Arabidopsis thaliana 14-3-3-like protein GF14 nu (GRF7)

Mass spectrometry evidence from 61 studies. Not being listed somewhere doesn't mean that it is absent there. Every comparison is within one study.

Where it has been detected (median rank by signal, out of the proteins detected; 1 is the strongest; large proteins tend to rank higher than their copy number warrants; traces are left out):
  mature pollen | rank 120 of 3700 (1 study)
  leaf trichomes | rank 130 of 940 (1 study)
  cultured cells | rank 300 of 3500 (3 studies, 190 to 420)
  root | rank 580 of 4800 (7 studies, 140 to 880)
  seedling (Arabidopsis thaliana with Actinacidiphila bryophytorum) | rank 410 of 2400 (1 study)
  seedling (Arabidopsis thaliana with Actinacidiphila cocklensis) | rank 410 of 2400 (1 study)
  cell suspension culture | rank 660 of 4800 (1 study)
  seedling | rank 620 of 4000 (17 studies, middle half 500 to 980)
  whole plant | rank 760 of 4600 (5 studies, 580 to 1700)
  leaf epidermis (Arabidopsis thaliana with Fusarium graminearum) | rank 690 of 3600 (1 study)
  leaf epidermis | rank 710 of 3700 (1 study)
  rosette | rank 760 of 3100 (4 studies, 620 to 1100)
  embryo | rank 600 of 1900 (1 study)
  leaf | rank 900 of 2500 (13 studies, middle half 590 to 1100)
  shoot | rank 1200 of 4400 (5 studies, 490 to 1600)
  seed | rank 1700 of 7800 (1 study)
  dry seed | rank 1200 of 2800 (1 study)

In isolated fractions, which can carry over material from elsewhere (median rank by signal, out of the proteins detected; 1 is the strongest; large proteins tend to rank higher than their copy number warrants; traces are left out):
  cell suspension culture, soluble fraction | rank 250 of 6000 (1 study)
  root, plasma membrane | rank 440 of 4800 (1 study)
  hypocotyl, cytosol | rank 450 of 2900 (1 study)
  seed, monosomes | rank 1800 of 6300 (1 study)

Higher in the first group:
  rosette leaves of Arabidopsis thaliana Col-0 plants | combined high light and chilling stress (72 h) vs control conditions, in Col-0 | 1.8x (n=3)
  6-day-old Arabidopsis thaliana Col-0 seedlings | lincomycin vs untreated, in Col-0 | 1.9x (n=3)
  6-day-old Arabidopsis thaliana gun1-102 mutant seedlings | lincomycin vs untreated, in gun1-102 mutant | 2.2x (n=3)
  Arabidopsis thaliana plants | nitrogen starvation vs control with nitrogen, in atg5 knockout | 1.5x (n=4)
  Arabidopsis thaliana plants | nitrogen starvation vs control with nitrogen, in atg7 knockout | 1.5x (n=4)
  Arabidopsis thaliana plants | nitrogen starvation vs control with nitrogen, in atg8 nine-gene mutant | 1.5x (n=4)

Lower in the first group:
  whole Arabidopsis thaliana plants | var1-1 mutant vs wild type, under cold stress at 12 °C | 1.7x (n=3)

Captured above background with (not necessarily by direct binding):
  anti-HA pull-downs of nuclear extracts from Arabidopsis thaliana seedlings | 3HA-mCherry-FD pull-down vs control pull-down | 3.6x (n=3)